# AMBP, Protein AMBP, Homo sapiens (entries 1 to 167 of 335)

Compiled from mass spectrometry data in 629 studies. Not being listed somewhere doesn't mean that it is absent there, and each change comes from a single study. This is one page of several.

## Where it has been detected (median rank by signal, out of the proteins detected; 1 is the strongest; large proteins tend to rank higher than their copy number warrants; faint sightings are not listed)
- urine — rank 3 of 700 (16 studies, middle half 2 to 4)
- municipal wastewater influent (microbial community with Homo sapiens) — rank 16 of 9000 (1 study)
- amniotic fluid cells — rank 18 of 1800 (3 studies, 14 to 1200)
- aortic valve — rank 66 of 3800 (1 study)
- liver perfusate — rank 17 of 170 (1 study)
- drain fluid — rank 58 of 1500 (1 study)
- surgical drain fluid — rank 64 of 1700 (1 study)
- IVF culture medium — rank 15 of 88 (1 study)
- decidua — rank 78 of 1900 (1 study)
- kidney perfusate — rank 34 of 310 (1 study)
- trigeminal ganglion — rank 96 of 2300 (1 study)
- follicular fluid — rank 52 of 590 (2 studies, 42 to 61)
- lymph node perfusate — rank 84 of 1500 (1 study)
- inner limiting membrane — rank 57 of 670 (1 study)
- dermal interstitial fluid — rank 79 of 1300 (1 study)
- dermis — rank 100 of 1800 (2 studies, 76 to 130)
- temporal artery — rank 160 of 4200 (1 study)
- outer annulus fibrosus — rank 98 of 1500 (1 study)
- femoral artery — rank 150 of 3600 (1 study)
- glomeruli — rank 100 of 1600 (3 studies, 74 to 200)
- bile — rank 120 of 2000 (2 studies, 69 to 170)
- occipital artery — rank 180 of 4200 (1 study)
- aqueous humor — rank 72 of 700 (7 studies, 63 to 120)
- palmar fascia — rank 35 of 160 (1 study)
- blood plasma (Homo sapiens with Severe acute respiratory syndrome coronavirus 2) — rank 51 of 290 (1 study)
- blood serum — rank 53 of 310 (36 studies, middle half 40 to 69)
- skull — rank 210 of 4200 (2 studies, 85 to 330)
- blood plasma — rank 57 of 320 (79 studies, middle half 48 to 71)
- wound fluid — rank 92 of 750 (1 study)
- olfactory mucosa — rank 190 of 3300 (1 study)
- mural thrombus — rank 140 of 1700 (1 study)
- right atrial appendage — rank 220 of 3900 (1 study)
- thoracic aorta — rank 280 of 6800 (1 study)
- seroma fluid — rank 52 of 210 (1 study)
- synovial fluid — rank 65 of 310 (3 studies, 57 to 67)
- vitreous humor — rank 92 of 600 (4 studies, 63 to 110)
- gingival crevicular fluid — rank 110 of 880 (1 study)
- sonicate fluid — rank 160 of 1900 (2 studies, 110 to 220)
- bronchoalveolar lavage fluid — rank 160 of 1800 (5 studies, 130 to 2400)
- cerebrospinal fluid — rank 100 of 720 (33 studies, middle half 90 to 130)
- platelet-rich fibrin — rank 53 of 180 (1 study)
- arterial media — rank 110 of 670 (1 study)
- breast — rank 200 of 2300 (6 studies, 110 to 610)
- ovary — rank 200 of 2300 (1 study)
- articular cartilage superficial zone — rank 48 of 120 (1 study)
- liver metastasis — rank 370 of 7000 (1 study)
- gastric tumor stroma — rank 180 of 1500 (1 study)
- kidney cortex — rank 310 of 4600 (2 studies, 280 to 340)
- kidney tubulointerstitium — rank 380 of 6800 (1 study)
- epiretinal membrane — rank 160 of 1200 (1 study)
- nasal secretions — rank 170 of 1400 (1 study)
- myocardium — rank 250 of 2800 (1 study)
- mitral valve — rank 200 of 1900 (2 studies, 90 to 310)
- cord blood plasma — rank 57 of 150 (1 study)
- urinary bladder — rank 260 of 3100 (2 studies, 250 to 270)
- carotid artery — rank 170 of 1200 (2 studies, 160 to 180)
- exhaled breath condensate — rank 89 of 270 (1 study)
- lens capsule — rank 140 of 680 (2 studies, 93 to 200)
- bronchoalveolar lavage fluid (Homo sapiens with Severe acute respiratory syndrome coronavirus 2) — rank 160 of 720 (1 study)
- kidney stone — rank 120 of 400 (1 study)
- vertebra — rank 450 of 5700 (1 study)
- infrarenal aorta — rank 290 of 2300 (1 study)
- glomerulus — rank 240 of 1600 (6 studies, 35 to 300)
- coronary artery — rank 180 of 880 (1 study)
- dental pulp — rank 180 of 870 (1 study)
- skull bone marrow — rank 410 of 4300 (1 study)
- mammary gland — rank 200 of 950 (1 study)
- cerebrospinal fluid (Homo sapiens with Streptococcus pneumoniae) — rank 85 of 160 (1 study)
- articular cartilage middle zone — rank 70 of 110 (1 study)
- carotid atherosclerotic plaque — rank 380 of 3000 (2 studies, 240 to 510)
- skin — rank 310 of 2000 (15 studies, middle half 230 to 350)
- jejunal mucosa — rank 550 of 6400 (1 study)
- anus — rank 350 of 2600 (1 study)
- skin dermal-epidermal junction — rank 210 of 920 (1 study)
- muscle-tendon tissue — rank 400 of 3000 (1 study)
- kidney — rank 390 of 2700 (10 studies, middle half 300 to 580)
- lung adenocarcinoma — rank 530 of 4800 (2 studies, 320 to 740)
- lung — rank 450 of 3200 (10 studies, middle half 310 to 1400)
- pancreatic tumor stroma — rank 350 of 1900 (1 study)
- seminal vesicle — rank 350 of 1800 (1 study)
- subcutaneous adipose tissue — rank 450 of 3100 (4 studies, 110 to 810)
- left atrial appendage — rank 380 of 2200 (1 study)
- intracranial artery — rank 170 of 420 (1 study)
- sural nerve — rank 250 of 920 (1 study)
- articular cartilage — rank 510 of 3800 (2 studies, 110 to 920)
- cartilage — rank 210 of 620 (1 study)
- kidney tubules — rank 590 of 5000 (1 study)
- pancreatic tumor — rank 620 of 5100 (4 studies, 550 to 1500)
- frontal lobe — rank 480 of 3000 (1 study)
- visceral adipose tissue — rank 430 of 2300 (3 studies, 83 to 530)
- pelvis — rank 670 of 5400 (1 study)
- thyroid gland — rank 590 of 4100 (2 studies, 150 to 1000)
- thrombus — rank 390 of 1800 (2 studies, 370 to 410)
- uterine fluid — rank 460 of 2400 (1 study)
- heart — rank 490 of 2800 (5 studies, 100 to 1300)
- uterosacral ligament — rank 280 of 870 (1 study)
- dorsal subventricular zone — rank 270 of 770 (1 study)
- synovial membrane — rank 810 of 7000 (1 study)
- prostate — rank 490 of 2500 (5 studies, 360 to 490)
- mature scar — rank 380 of 1400 (1 study)
- interventricular septum — rank 740 of 5400 (1 study)
- metastatic tumor — rank 460 of 2100 (1 study)
- pancreatic stroma — rank 460 of 2000 (1 study)
- tubulointerstitium — rank 360 of 1300 (1 study)
- thyroid — rank 450 of 1900 (3 studies, 380 to 510)
- lymph — rank 160 of 250 (1 study)
- meninges — rank 540 of 2800 (2 studies, 29 to 1100)
- right atrium — rank 750 of 5200 (2 studies, 740 to 760)
- tumor interstitial fluid — rank 390 of 1400 (2 studies, 260 to 510)
- colon submucosa/wall — rank 580 of 3000 (1 study)
- exhaled breath condensate (Homo sapiens with Mycobacterium tuberculosis) — rank 160 of 240 (1 study)
- left atrium — rank 770 of 5300 (1 study)
- peritoneum — rank 190 of 320 (1 study)
- tear fluid — rank 480 of 2100 (8 studies, middle half 310 to 590)
- lung tumor — rank 740 of 4700 (5 studies, 420 to 1800)
- intervertebral disc — rank 410 of 1400 (1 study)
- gastric tumor tissue immune cells — rank 450 of 1600 (1 study)
- abdominal aorta — rank 280 of 600 (1 study)
- ovarian carcinoma — rank 780 of 4400 (1 study)
- oral squamous cell carcinoma — rank 790 of 4600 (1 study)
- exocrine pancreas — rank 970 of 6700 (1 study)
- ovarian tumor — rank 1000 of 7300 (3 studies, 840 to 1800)
- metastatic pancreatic ductal adenocarcinoma tumor — rank 1000 of 7000 (1 study)
- blood — rank 370 of 950 (3 studies, 150 to 970)
- placenta — rank 560 of 2000 (2 studies)
- gingival crevicular fluid (Homo sapiens with microbial community) — rank 620 of 2500 (1 study)
- paraganglioma — rank 760 of 3500 (1 study)
- saliva — rank 360 of 790 (9 studies, middle half 290 to 440)
- glioblastoma — rank 620 of 2300 (3 studies, 560 to 1400)
- left ventricle myocardium — rank 680 of 2700 (3 studies, 380 to 1100)
- feces — rank 330 of 610 (1 study)
- nasal mucosa — rank 860 of 4000 (1 study)
- liver spheroids — rank 1000 of 5900 (1 study)
- anterior lens capsule — rank 1000 of 5500 (1 study)
- left ventricle — rank 1000 of 5000 (5 studies, 520 to 1600)
- sputum — rank 440 of 960 (3 studies, 120 to 1100)
- primary hepatocytes — rank 1100 of 5400 (2 studies, 1000 to 1100)
- lymph node — rank 660 of 2000 (1 study)
- vertebral bone marrow — rank 400 of 760 (1 study)
- melanoma — rank 1200 of 6100 (2 studies, 320 to 2000)
- colon mucosa — rank 910 of 3700 (4 studies, 840 to 1200)
- cerebellar white matter — rank 440 of 890 (1 study)
- fibroblastic foci — rank 670 of 2000 (2 studies, 650 to 700)
- lung airway cells — rank 590 of 1500 (1 study)
- oral squamous cell carcinoma tissue — rank 650 of 1700 (1 study)
- vertebra bone marrow — rank 1200 of 5400 (1 study)
- red blood cells — rank 490 of 930 (1 study)
- intermediate monocytes — rank 1000 of 4100 (1 study)
- tonsil — rank 990 of 3600 (2 studies, 430 to 1500)
- exocrine pancreas parenchyma — rank 1300 of 5900 (1 study)
- infected red blood cells (Plasmodium falciparum with Homo sapiens) — rank 730 of 1900 (1 study)
- colon — rank 1100 of 4300 (9 studies, middle half 650 to 1600)
- bile duct — rank 900 of 2800 (2 studies, 180 to 1600)
- tear fluid and conjunctival cells — rank 570 of 1100 (1 study)
- melanoma tumor — rank 910 of 2700 (1 study)
- liver — rank 1200 of 4700 (19 studies, middle half 890 to 1300)
- hepatocyte spheroids — rank 1000 of 3200 (3 studies, 150 to 1000)
- testis — rank 810 of 2000 (1 study)
- chorionic villus — rank 470 of 680 (1 study)
- esophagus — rank 1300 of 4600 (4 studies, 740 to 2000)
- intervertebral disc (Homo sapiens with Mycobacterium tuberculosis) — rank 710 of 1400 (1 study)
- colorectal tumor — rank 1200 of 4000 (5 studies, 1200 to 3700)
- craniopharyngioma — rank 1200 of 3600 (1 study)
- skeletal muscle — rank 1000 of 2400 (13 studies, middle half 940 to 1500)
- pelvis bone marrow — rank 1600 of 5500 (1 study)
- pancreatic neuroendocrine neoplasm — rank 1800 of 7000 (1 study)
- NP/inner annulus fibrosus — rank 680 of 990 (1 study)